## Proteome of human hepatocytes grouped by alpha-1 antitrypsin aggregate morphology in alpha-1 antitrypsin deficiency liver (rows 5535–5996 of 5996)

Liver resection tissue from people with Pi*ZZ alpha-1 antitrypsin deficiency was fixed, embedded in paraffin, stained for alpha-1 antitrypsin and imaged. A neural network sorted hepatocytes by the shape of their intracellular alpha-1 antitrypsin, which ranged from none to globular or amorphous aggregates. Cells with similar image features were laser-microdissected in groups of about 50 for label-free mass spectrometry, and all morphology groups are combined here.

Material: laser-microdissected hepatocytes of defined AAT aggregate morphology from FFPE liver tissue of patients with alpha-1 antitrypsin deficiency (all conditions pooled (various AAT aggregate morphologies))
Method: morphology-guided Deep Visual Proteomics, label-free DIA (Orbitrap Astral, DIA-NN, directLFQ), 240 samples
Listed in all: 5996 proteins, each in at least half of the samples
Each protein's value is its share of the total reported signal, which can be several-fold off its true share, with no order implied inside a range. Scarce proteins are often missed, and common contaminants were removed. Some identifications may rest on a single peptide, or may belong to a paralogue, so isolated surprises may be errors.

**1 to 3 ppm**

| gene | protein |
| --- | --- |
| ABCF2 | ATP-binding cassette sub-family F member 2 |
| ABCG5 | ATP-binding cassette sub-family G member 5 |
| ADAM17 | Disintegrin and metalloproteinase domain-containing protein 17 |
| AHSP | Alpha-hemoglobin-stabilizing protein |
| AIG1 | Androgen-induced gene 1 protein |
| AJUBA | LIM domain-containing protein ajuba |
| AKAP7 | A-kinase anchor protein 7 isoform gamma |
| AKTIP | AKT-interacting protein |
| ALOX5 | Polyunsaturated fatty acid 5-lipoxygenase |
| ANKMY2 | Ankyrin repeat and MYND domain-containing protein 2 |
| ANKRD13A | Ankyrin repeat domain-containing protein 13A |
| AP4S1 | AP-4 complex subunit sigma-1 |
| AP5B1 | AP-5 complex subunit beta-1 |
| AP5Z1 | AP-5 complex subunit zeta-1 |
| APAF1 | Apoptotic protease-activating factor 1 |
| APH1A | Gamma-secretase subunit APH-1A |
| APP | Amyloid-beta precursor protein |
| ARHGAP45 | Rho GTPase-activating protein 45 |
| ARHGAP9 | Rho GTPase-activating protein 9 |
| ARRDC1 | Arrestin domain-containing protein 1 |
| ARSD | Arylsulfatase D |
| ART4 | Ecto-ADP-ribosyltransferase 4 |
| ATP6V0A2 | V-type proton ATPase 116 kDa subunit a 2 |
| AXL | Tyrosine-protein kinase receptor UFO |
| B4GALT5 | Beta-1,4-galactosyltransferase 5 |
| B4GAT1 | Beta-1,4-glucuronyltransferase 1 |
| BCAR1 | Breast cancer anti-estrogen resistance protein 1 |
| BCHE | Cholinesterase |
| BOLA2 | BolA-like protein 2 |
| BORCS6 | BLOC-1-related complex subunit 6 |
| C2CD2L | Phospholipid transfer protein C2CD2L |
| C9orf78 | Splicing factor C9orf78 |
| CALCOCO2 | Calcium-binding and coiled-coil domain-containing protein 2 |
| CALML4 | Calmodulin-like protein 4 |
| CC2D1B | Coiled-coil and C2 domain-containing protein 1B |
| CCM2 | Cerebral cavernous malformations 2 protein |
| CD248 | Endosialin |
| CDAN1 | Codanin-1 |
| CDK15 | Cyclin-dependent kinase 15 |
| CDKN2A | Cyclin-dependent kinase inhibitor 2A |
| CDO1 | Cysteine dioxygenase type 1 |
| CENPC | Centromere protein C |
| CEP43 | Centrosomal protein 43 |
| CES4A | Carboxylesterase 4A |
| CHCHD4 | Mitochondrial intermembrane space import and assembly protein 40 |
| CHMP4C | Charged multivesicular body protein 4c |
| CHST14 | Carbohydrate sulfotransferase 14 |
| CNST | Consortin |
| CNTN3 | Contactin-3 |
| COMMD6 | COMM domain-containing protein 6 |
| CORO2A | Coronin-2A |
| CPTP | Ceramide-1-phosphate transfer protein |
| CTDSP1 | Carboxy-terminal domain RNA polymerase II polypeptide A small phosphatase 1 |
| CTIF | CBP80/20-dependent translation initiation factor |
| CTTNBP2NL | CTTNBP2 N-terminal-like protein |
| CWC15 | Spliceosome-associated protein CWC15 homolog |
| DAAM1 | Disheveled-associated activator of morphogenesis 1 |
| DDX52 | Probable ATP-dependent RNA helicase DDX52 |
| DHX8 | ATP-dependent RNA helicase DHX8 |
| DNAJC12 | DnaJ homolog subfamily C member 12 |
| ELOVL1 | Very long chain fatty acid elongase 1 |
| EP400 | E1A-binding protein p400 |
| EPB41L1 | Band 4.1-like protein 1 |
| ERAL1 | GTPase Era, mitochondrial |
| ERBB2 | Receptor tyrosine-protein kinase erbB-2 |
| EVI2B | Protein EVI2B |
| EVI5 | Ecotropic viral integration site 5 protein homolog |
| FAM234A | Protein FAM234A |
| FBXO21 | F-box only protein 21 |
| FCGR1A | High affinity immunoglobulin gamma Fc receptor I |
| FEN1 | Flap endonuclease 1 |
| FPGT | Fucose-1-phosphate guanylyltransferase |
| GATAD2B | Transcriptional repressor p66-beta |
| GEMIN4 | Gem-associated protein 4 |
| GEMIN6 | Gem-associated protein 6 |
| GFOD2 | Glucose-fructose oxidoreductase domain-containing protein 2 |
| GGA2 | ADP-ribosylation factor-binding protein GGA2 |
| GLMP | Glycosylated lysosomal membrane protein |
| GMIP | GEM-interacting protein |
| GMPR | GMP reductase 1 |
| GNAI1 | Guanine nucleotide-binding protein G(i) subunit alpha-1 |
| GPR180 | Integral membrane protein GPR180 |
| GRB10 | Growth factor receptor-bound protein 10 |
| GRN | Progranulin |
| GSK3B | Glycogen synthase kinase-3 beta |
| GUCD1 | Protein GUCD1 |
| GUCY1A1 | Guanylate cyclase soluble subunit alpha-1 |
| HABP4 | Intracellular hyaluronan-binding protein 4 |
| HAT1 | Histone acetyltransferase type B catalytic subunit |
| HEATR6 | HEAT repeat-containing protein 6 |
| HERPUD1 | Homocysteine-responsive endoplasmic reticulum-resident ubiquitin-like domain member 1 protein |
| HLA-E | HLA class I histocompatibility antigen, alpha chain E |
| HMGN2/HMGN3 | Non-histone chromosomal protein HMG-17 |
| HPF1 | Histone PARylation factor 1 |
| HSF1 | Heat shock factor protein 1 |
| HSPA12A | Heat shock 70 kDa protein 12A |
| HYCC1 | Hyccin |
| HYDIN | Hydrocephalus-inducing protein homolog |
| IGFBP3 | Insulin-like growth factor-binding protein 3 |
| IGKJ1 | Immunoglobulin kappa joining 1 |
| IKBKG | NF-kappa-B essential modulator |
| IL6ST | Interleukin-6 receptor subunit beta |
| IMP4 | U3 small nucleolar ribonucleoprotein protein IMP4 |
| INPP5A | Inositol polyphosphate-5-phosphatase A |
| ITFG1 | T-cell immunomodulatory protein |
| ITFG2 | KICSTOR complex protein ITFG2 |
| KDM5D | Lysine-specific demethylase 5D |
| KIAA0930 | Uncharacterized protein KIAA0930 |
| KIF16B | Kinesin-like protein KIF16B |
| KIF3A | Kinesin-like protein KIF3A |
| KPTN | KICSTOR complex protein kaptin |
| KRI1 | Protein KRI1 homolog |
| LAMC3 | Laminin subunit gamma-3 |
| LEO1 | RNA polymerase-associated protein LEO1 |
| LIPT2 | Octanoyl-[acyl-carrier-protein]:protein N-octanoyltransferase LIPT2, mitochondrial |
| LLGL1 | Lethal(2) giant larvae protein homolog 1 |
| LMBRD2 | G-protein coupled receptor-associated protein LMBRD2 |
| LPCAT1 | Lysophosphatidylcholine acyltransferase 1 |
| LRRC20 | Leucine-rich repeat-containing protein 20 |
| LST1 | Leukocyte-specific transcript 1 protein |
| LYRM2 | LYR motif-containing protein 2 |
| LYSMD2 | LysM and putative peptidoglycan-binding domain-containing protein 2 |
| MAD2L1 | Mitotic spindle assembly checkpoint protein MAD2A |
| MAN2A2 | Alpha-mannosidase 2x |
| MAP4K4 | Mitogen-activated protein kinase kinase kinase kinase 4 |
| MBD1 | Methyl-CpG-binding domain protein 1 |
| METAP1D | Methionine aminopeptidase 1D, mitochondrial |
| MIB1 | E3 ubiquitin-protein ligase MIB1 |
| MIF4GD | MIF4G domain-containing protein |
| MLST8 | Target of rapamycin complex subunit LST8 |
| MLX | Max-like protein X |
| MMTAG2 | Multiple myeloma tumor-associated protein 2 |
| MOGAT3 | 2-acylglycerol O-acyltransferase 3 |
| MPZL1 | Myelin protein zero-like protein 1 |
| MRM2 | rRNA methyltransferase 2, mitochondrial |
| MRPL30 | Large ribosomal subunit protein uL30m |
| MRPL33 | Large ribosomal subunit protein bL33m |
| MRPL40 | Large ribosomal subunit protein mL40 |
| MRPL52 | Large ribosomal subunit protein mL52 |
| MRPS14 | Small ribosomal subunit protein uS14m |
| MRPS18A | Large ribosomal subunit protein mL66 |
| MTERF3 | Transcription termination factor 3, mitochondrial |
| MTNAP1 | Mitochondrial nucleoid-associated protein 1 |
| MUC13 | Mucin-13 |
| NAB2 | NGFI-A-binding protein 2 |
| NAPEPLD | N-acyl-phosphatidylethanolamine-hydrolyzing phospholipase D |
| NCF1 | Neutrophil cytosol factor 1 |
| NEO1 | Neogenin |
| NHLRC1 | E3 ubiquitin-protein ligase NHLRC1 |
| NHSL1 | NHS-like protein 1 |
| NIP7 | 60S ribosome subunit biogenesis protein NIP7 homolog |
| NOA1 | Nitric oxide-associated protein 1 |
| NOTCH2 | Neurogenic locus notch homolog protein 2 |
| NSMCE3 | Non-structural maintenance of chromosomes element 3 homolog |
| NSMCE4A | Non-structural maintenance of chromosomes element 4 homolog A |
| NUP43 | Nucleoporin Nup43 |
| ORC5 | Origin recognition complex subunit 5 |
| PCID2 | PCI domain-containing protein 2 |
| PCYOX1L | Prenylcysteine oxidase 1-like |
| PGM2L1 | Glucose 1,6-bisphosphate synthase |
| PHF23 | PHD finger protein 23 |
| PHLDB1 | Pleckstrin homology-like domain family B member 1 |
| PIP4K2B | Phosphatidylinositol 5-phosphate 4-kinase type-2 beta |
| PLCB1 | 1-phosphatidylinositol 4,5-bisphosphate phosphodiesterase beta-1 |
| PLCB2 | 1-phosphatidylinositol 4,5-bisphosphate phosphodiesterase beta-2 |
| PLCL2 | Inactive phospholipase C-like protein 2 |
| PLEK | Pleckstrin |
| PMM1 | Phosphomannomutase 1 |
| PNO1 | RNA-binding protein PNO1 |
| PNPLA4 | Patatin-like phospholipase domain-containing protein 4 |
| POLR1B | DNA-directed RNA polymerase I subunit RPA2 |
| POLR2L | DNA-directed RNA polymerases I, II, and III subunit RPABC5 |
| POP4 | Ribonuclease P protein subunit p29 |
| PPCDC | Phosphopantothenoylcysteine decarboxylase |
| PPP1R10 | Serine/threonine-protein phosphatase 1 regulatory subunit 10 |
| PPP2R5B | Serine/threonine-protein phosphatase 2A 56 kDa regulatory subunit beta isoform |
| PPP3CB | Serine/threonine-protein phosphatase 2B catalytic subunit beta isoform |
| PPTC7 | Protein phosphatase PTC7 homolog |
| PPWD1 | Peptidylprolyl isomerase domain and WD repeat-containing protein 1 |
| PRKAR1B | cAMP-dependent protein kinase type I-beta regulatory subunit |
| PRKAR2B | cAMP-dependent protein kinase type II-beta regulatory subunit |
| PSME3IP1 | PSME3-interacting protein |
| PTS | 6-pyruvoyl tetrahydrobiopterin synthase |
| RAB11FIP3 | Rab11 family-interacting protein 3 |
| RAB11FIP5 | Rab11 family-interacting protein 5 |
| RABL2A/RABL2B | Rab-like protein 2A |
| RAC1 | Ras-related C3 botulinum toxin substrate 1 |
| RAVER1 | Ribonucleoprotein PTB-binding 1 |
| RBBP6 | E3 ubiquitin-protein ligase RBBP6 |
| RBM3 | RNA-binding protein 3 |
| RCOR1 | REST corepressor 1 |
| RECQL5 | ATP-dependent DNA helicase Q5 |
| RING1 | E3 ubiquitin-protein ligase RING1 |
| RIOK3 | Serine/threonine-protein kinase RIO3 |
| RNF126 | E3 ubiquitin-protein ligase RNF126 |
| RPIA | Ribose-5-phosphate isomerase |
| RPUSD3 | Mitochondrial mRNA pseudouridine synthase RPUSD3 |
| RRM1 | Ribonucleoside-diphosphate reductase large subunit |
| RSF1 | Remodeling and spacing factor 1 |
| RSRC2 | Arginine/serine-rich coiled-coil protein 2 |
| SDC4 | Syndecan-4 |
| SEMA4G | Semaphorin-4G |
| SF3B5 | Splicing factor 3B subunit 5 |
| SFT2D3 | Vesicle transport protein SFT2C |
| SH3BP4 | SH3 domain-binding protein 4 |
| SH3PXD2B | SH3 and PX domain-containing protein 2B |
| SHROOM2 | Protein Shroom2 |
| SIK2 | Serine/threonine-protein kinase SIK2 |
| SLC23A2 | Solute carrier family 23 member 2 |
| SLC2A10 | Solute carrier family 2, facilitated glucose transporter member 10 |
| SLC30A5 | Proton-coupled zinc antiporter SLC30A5 |
| SLC30A6 | Zinc transporter 6 |
| SLC49A4 | Solute carrier family 49 member 4 |
| SLC9A6 | Sodium/hydrogen exchanger 6 |
| SLC9A9 | Sodium/hydrogen exchanger 9 |
| SLU7 | Pre-mRNA-splicing factor SLU7 |
| SMG5 | Nonsense-mediated mRNA decay factor SMG5 |
| SMIM12 | Small integral membrane protein 12 |
| SNCA | Alpha-synuclein |
| SNX15 | Sorting nexin-15 |
| SOAT1 | Sterol O-acyltransferase 1 |
| SOWAHB | Ankyrin repeat domain-containing protein SOWAHB |
| SPTLC2 | Serine palmitoyltransferase 2 |
| SRP19 | Signal recognition particle 19 kDa protein |
| SRPK2 | SRSF protein kinase 2 |
| SS18 | Protein SSXT |
| SSU72 | RNA polymerase II subunit A C-terminal domain phosphatase SSU72 |
| ST3GAL6 | Type 2 lactosamine alpha-2,3-sialyltransferase |
| STMN2 | Stathmin-2 |
| STX10 | Syntaxin-10 |
| SYNJ1 | Synaptojanin-1 |
| TAGLN3 | Transgelin-3 |
| TANC1 | Protein TANC1 |
| TAOK1 | Serine/threonine-protein kinase TAO1 |
| TBC1D10A | TBC1 domain family member 10A |
| TBCC | Tubulin-specific chaperone C |
| TDRD7 | Tudor domain-containing protein 7 |
| TFCP2 | Alpha-globin transcription factor CP2 |
| THOC5 | THO complex subunit 5 |
| THOC7 | THO complex subunit 7 |
| TMEM102 | Transmembrane protein 102 |
| TMEM123 | Porimin |
| TMEM14C | Transmembrane protein 14C |
| TMEM168 | Transmembrane protein 168 |
| TMEM179B | Transmembrane protein 179B |
| TMEM186 | Transmembrane protein 186 |
| TMEM62 | Transmembrane protein 62 |
| TRA2B | Transformer-2 protein homolog beta |
| TRAPPC2/TRAPPC2B | Trafficking protein particle complex subunit 2 |
| TRIM2 | Tripartite motif-containing protein 2 |
| TRUB2 | Pseudouridylate synthase TRUB2, mitochondrial |
| TSPAN6 | Tetraspanin-6 |
| TSPYL1 | Testis-specific Y-encoded-like protein 1 |
| TSR2 | Pre-rRNA-processing protein TSR2 homolog |
| TTC33 | Tetratricopeptide repeat protein 33 |
| TTC9 | Tetratricopeptide repeat protein 9A |
| UBE2D1/UBE2D4 | Ubiquitin-conjugating enzyme E2 D1 |
| UBE2H | Ubiquitin-conjugating enzyme E2 H |
| UBE2Z | Ubiquitin-conjugating enzyme E2 Z |
| UBE3B | Ubiquitin-protein ligase E3B |
| UGT2A2 | UDP-glucuronosyltransferase 2A2 |
| URB2 | Unhealthy ribosome biogenesis protein 2 homolog |
| URGCP | Up-regulator of cell proliferation |
| UTP15 | U3 small nucleolar RNA-associated protein 15 homolog |
| UTP20 | Small subunit processome component 20 homolog |
| VEZT | Vezatin |
| VRK1 | Serine/threonine-protein kinase VRK1 |
| VTI1A | Vesicle transport through interaction with t-SNAREs homolog 1A |
| WDR45B | WD repeat domain phosphoinositide-interacting protein 3 |
| WDR46 | WD repeat-containing protein 46 |
| WDR5 | WD repeat-containing protein 5 |
| YIPF6 | Protein YIPF6 |
| YPEL5 | Protein yippee-like 5 |
| YTHDF2 | YTH domain-containing family protein 2 |
| ZFTRAF1 | Zinc finger TRAF-type-containing protein 1 |
| ZYG11B | Protein zyg-11 homolog B |

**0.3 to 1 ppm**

| gene name | protein name |
| --- | --- |
| AATF | Protein AATF |
| ABITRAM | Protein Abitram |
| ACBD6 | Acyl-CoA-binding domain-containing protein 6 |
| ACE | Angiotensin-converting enzyme |
| AFTPH | Aftiphilin |
| AKAP17A | A-kinase anchor protein 17A |
| AKAP8 | A-kinase anchor protein 8 |
| ANAPC7 | Anaphase-promoting complex subunit 7 |
| ANGEL2 | Protein angel homolog 2 |
| AP4E1 | AP-4 complex subunit epsilon-1 |
| APOBR | Apolipoprotein B receptor |
| ATP6AP2 | Renin receptor |
| B4GALT7 | Beta-1,4-galactosyltransferase 7 |
| BCL10 | B-cell lymphoma/leukemia 10 |
| BLTP3A | Bridge-like lipid transfer protein family member 3A |
| C12orf57 | Protein C10 |
| C1orf43 | Protein C1orf43 |
| C8orf33 | UPF0488 protein C8orf33 |
| CARD16 | Caspase recruitment domain-containing protein 16 |
| CCDC86 | Coiled-coil domain-containing protein 86 |
| CCDC88A | Girdin |
| CDC26 | Anaphase-promoting complex subunit CDC26 |
| CDK8 | Cyclin-dependent kinase 8 |
| CDS1 | Phosphatidate cytidylyltransferase 1 |
| CFHR2/CFHR1 | Complement factor H-related protein 2 |
| CLN3 | Battenin |
| CLTCL1 | Clathrin heavy chain 2 |
| CMSS1 | Protein CMSS1 |
| CREB3L3 | Cyclic AMP-responsive element-binding protein 3-like protein 3 |
| CRLF3 | Cytokine receptor-like factor 3 |
| CSF1R | Macrophage colony-stimulating factor 1 receptor |
| CSNK1E | Casein kinase I isoform epsilon |
| CTCF | Transcriptional repressor CTCF |
| DDX51 | ATP-dependent RNA helicase DDX51 |
| DENND4B | DENN domain-containing protein 4B |
| DGKQ | Diacylglycerol kinase theta |
| DHX57 | Putative ATP-dependent RNA helicase DHX57 |
| DMAP1 | DNA methyltransferase 1-associated protein 1 |
| DNAAF10 | Dynein axonemal assembly factor 10 |
| DNAJB14 | DnaJ homolog subfamily B member 14 |
| DNLZ | DNL-type zinc finger protein |
| DOHH | Deoxyhypusine hydroxylase |
| DPH6 | Diphthine--ammonia ligase |
| DUS1L | tRNA-dihydrouridine(16/17) synthase [NAD(P)(+)]-like |
| DUS2 | tRNA-dihydrouridine(20) synthase [NAD(P)+]-like |
| EDEM1 | ER degradation-enhancing alpha-mannosidase-like protein 1 |
| EIF2AK3 | Eukaryotic translation initiation factor 2-alpha kinase 3 |
| ELP4 | Elongator complex protein 4 |
| ELP6 | Elongator complex protein 6 |
| EPN3 | Epsin-3 |
| FADS2 | Acyl-CoA 6-desaturase |
| FBXW2 | F-box/WD repeat-containing protein 2 |
| FEZ2 | Fasciculation and elongation protein zeta-2 |
| FLVCR2 | Choline/ethanolamine transporter FLVCR2 |
| FRMD8 | FERM domain-containing protein 8 |
| FURIN | Furin |
| FUT11 | GDP-fucose protein O-fucosyltransferase 4 |
| GATA4 | Transcription factor GATA-4 |
| GNL2 | Nucleolar GTP-binding protein 2 |
| GORAB | RAB6-interacting golgin |
| GPC1 | Glypican-1 |
| GTF2E1 | General transcription factor IIE subunit 1 |
| HERC1 | Probable E3 ubiquitin-protein ligase HERC1 |
| HMCES | Abasic site processing protein HMCES |
| HSP90AA4P | Putative heat shock protein HSP 90-alpha A4 |
| ICA1 | Islet cell autoantigen 1 |
| ICOSLG | ICOS ligand |
| IGHV4-34 | Immunoglobulin heavy variable 4-34 |
| IGLV3-19 | Immunoglobulin lambda variable 3-19 |
| INHBC | Inhibin beta C chain |
| INTS14 | Integrator complex subunit 14 |
| INTS2 | Integrator complex subunit 2 |
| ITGA9 | Integrin alpha-9 |
| KALRN | Kalirin |
| KCTD3 | BTB/POZ domain-containing protein KCTD3 |
| KLHDC10 | Kelch domain-containing protein 10 |
| KLHDC2 | Kelch domain-containing protein 2 |
| LECT2 | Leukocyte cell-derived chemotaxin-2 |
| LPCAT2 | Lysophosphatidylcholine acyltransferase 2 |
| LRRC25 | Leucine-rich repeat-containing protein 25 |
| LTV1 | Protein LTV1 homolog |
| LZTR1 | Leucine-zipper-like transcriptional regulator 1 |
| MADD | MAP kinase-activating death domain protein |
| MALSU1 | Mitochondrial assembly of ribosomal large subunit protein 1 |
| MAP3K5 | Mitogen-activated protein kinase kinase kinase 5 |
| MAP4K5 | Mitogen-activated protein kinase kinase kinase kinase 5 |
| MAPKAP1 | Target of rapamycin complex 2 subunit MAPKAP1 |
| MARCHF6 | E3 ubiquitin-protein ligase MARCHF6 |
| MCRIP2 | MAPK regulated corepressor interacting protein 2 |
| MED18 | Mediator of RNA polymerase II transcription subunit 18 |
| METTL2B | tRNA N(3)-cytidine methyltransferase METTL2B |
| METTL5 | rRNA N(6)-adenosine-methyltransferase METTL5 |
| MICU2 | Calcium uptake protein 2, mitochondrial |
| MINDY3 | Ubiquitin carboxyl-terminal hydrolase MINDY-3 |
| MORF4L2 | Mortality factor 4-like protein 2 |
| MPHOSPH6 | M-phase phosphoprotein 6 |
| MTERF4 | Transcription termination factor 4, mitochondrial |
| MYO15B | Unconventional myosin-XVB |
| MYO19 | Unconventional myosin-XIX |
| NAV2 | Neuron navigator 2 |
| NCALD | Neurocalcin-delta |
| NCOA2 | Nuclear receptor coactivator 2 |
| NFIX | Nuclear factor 1 X-type |
| NGDN | Neuroguidin |
| NIPA1 | Magnesium transporter NIPA1 |
| NSMCE1 | Non-structural maintenance of chromosomes element 1 homolog |
| OSTM1 | Osteopetrosis-associated transmembrane protein 1 |
| PALM | Paralemmin-1 |
| PAN2 | PAN2-PAN3 deadenylation complex catalytic subunit PAN2 |
| PAQR9 | Membrane progestin receptor epsilon |
| PDE8A | High affinity cAMP-specific and IBMX-insensitive 3',5'-cyclic phosphodiesterase 8A |
| PHACTR4 | Phosphatase and actin regulator 4 |
| PI4KB | Phosphatidylinositol 4-kinase beta |
| PITPNC1 | Cytoplasmic phosphatidylinositol transfer protein 1 |
| PLEKHJ1 | Pleckstrin homology domain-containing family J member 1 |
| PLXDC2 | Plexin domain-containing protein 2 |
| PM20D2 | Xaa-Arg dipeptidase |
| POLB | DNA polymerase beta |
| POLD2 | DNA polymerase delta subunit 2 |
| POLR3B | DNA-directed RNA polymerase III subunit RPC2 |
| POMT1 | Protein O-mannosyl-transferase 1 |
| PPP1R12B | Protein phosphatase 1 regulatory subunit 12B |
| PPP1R16A | Protein phosphatase 1 regulatory subunit 16A |
| QRICH1 | Transcriptional regulator QRICH1 |
| RAD9A | Cell cycle checkpoint control protein RAD9A |
| RANBP6 | Ran-binding protein 6 |
| RASA2 | Ras GTPase-activating protein 2 |
| RBCK1 | RanBP-type and C3HC4-type zinc finger-containing protein 1 |
| RFC3 | Replication factor C subunit 3 |
| RHBDD3 | Rhomboid domain-containing protein 3 |
| RIPK4 | Receptor-interacting serine/threonine-protein kinase 4 |
| RPP14 | Ribonuclease P protein subunit p14 |
| RPS19BP1 | Active regulator of SIRT1 |
| RRP7A | Ribosomal RNA-processing protein 7 homolog A |
| RSAD1 | Radical S-adenosyl methionine domain-containing protein 1, mitochondrial |
| RSL24D1 | Probable ribosome biogenesis protein RLP24 |
| SCAF8 | SR-related and CTD-associated factor 8 |
| SDE2 | Splicing regulator SDE2 |
| SELENOM | Selenoprotein M |
| SETD1A | Histone-lysine N-methyltransferase SETD1A |
| SHBG | Sex hormone-binding globulin |
| SIGLEC9 | Sialic acid-binding Ig-like lectin 9 |
| SIPA1L1 | Signal-induced proliferation-associated 1-like protein 1 |
| SLC25A28 | Mitoferrin-2 |
| SLC25A38 | Mitochondrial glycine transporter |
| SLC25A45 | Solute carrier family 25 member 45 |
| SLC35A1 | CMP-sialic acid transporter |
| SLC39A1 | Zinc transporter ZIP1 |
| SLC4A2 | Anion exchange protein 2 |
| SMN1 | Survival motor neuron protein |
| SMOC1 | SPARC-related modular calcium-binding protein 1 |
| ST3GAL1 | CMP-N-acetylneuraminate-beta-galactosamide-alpha-2,3-sialyltransferase 1 |
| SUDS3 | Sin3 histone deacetylase corepressor complex component SDS3 |
| SVIP | Small VCP/p97-interacting protein |
| TAF7 | Transcription initiation factor TFIID subunit 7 |
| TBC1D20 | TBC1 domain family member 20 |
| TENT4B | Terminal nucleotidyltransferase 4B |
| TIMM17A | Mitochondrial import inner membrane translocase subunit Tim17-A |
| TJAP1 | Tight junction-associated protein 1 |
| TLK1 | Serine/threonine-protein kinase tousled-like 1 |
| TMED3 | Transmembrane emp24 domain-containing protein 3 |
| TMEM115 | Transmembrane protein 115 |
| TMEM120A | Transmembrane protein 120A |
| TMEM147 | BOS complex subunit TMEM147 |
| TMEM87B | Transmembrane protein 87B |
| TNRC6B | Trinucleotide repeat-containing gene 6B protein |
| TRANK1 | TPR and ankyrin repeat-containing protein 1 |
| TRIM32 | E3 ubiquitin-protein ligase TRIM32 |
| TRIP10 | Cdc42-interacting protein 4 |
| TSC1 | Hamartin |
| UBQLN4 | Ubiquilin-4 |
| UBXN10 | UBX domain-containing protein 10 |
| UPRT | Uracil phosphoribosyltransferase homolog |
| UQCC4 | Ubiquinol-cytochrome c reductase complex assembly factor 4 |
| UQCC5 | Ubiquinol-cytochrome c reductase complex assembly factor 5 |
| UQCR10 | Cytochrome b-c1 complex subunit 9 |
| USP30 | Ubiquitin carboxyl-terminal hydrolase 30 |
| WASHC2C | WASH complex subunit 2C |
| WIZ | Protein Wiz |
| WWC2 | Protein WWC2 |
| ZGPAT | Zinc finger CCCH-type with G patch domain-containing protein |
| ZMYND8 | MYND-type zinc finger-containing chromatin reader ZMYND8 |
| ZNF24 | Zinc finger protein 24 |
| ZNF428 | Zinc finger protein 428 |
| ZNF787 | Zinc finger protein 787 |

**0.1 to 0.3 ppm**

| symbol | name |
| --- | --- |
| MXRA7 | Matrix-remodeling-associated protein 7 |